Pseudomonas aeruginosa PA1116 S1 motif domain-containing protein [Q9I4L9]

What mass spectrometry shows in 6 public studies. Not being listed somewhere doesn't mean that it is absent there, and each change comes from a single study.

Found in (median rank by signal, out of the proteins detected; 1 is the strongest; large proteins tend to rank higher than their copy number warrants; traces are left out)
cultured cells (Pseudomonas aeruginosa with Pseudomonas phage phiKZ) | no. 1200 of 3000 (2 studies, 1000 to 1400)
cultured cells | no. 1900 of 3300 (5 studies, 1300 to 2800)

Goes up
carbenicillin (4 h) vs untreated 4 h control, in Pseudomonas aeruginosa clinical isolate LESB58 grown in cation-adjusted Mueller-Hinton broth: 2.7× (n=4)

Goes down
oxaborole-resistant mutant 5 vs wild type, in Pseudomonas aeruginosa cultured in LB medium to early stationary phase: 2.2× (n=4)
oxaborole-resistant mutant 7 vs wild type, in Pseudomonas aeruginosa cultured in LB medium to early stationary phase: 2.4× (n=4)
oxaborole-resistant mutant 10 vs wild type, in Pseudomonas aeruginosa cultured in LB medium to early stationary phase: 2× (n=4)
oxaborole-resistant mutant 11 vs wild type, in Pseudomonas aeruginosa cultured in LB medium to early stationary phase: 2× (n=4)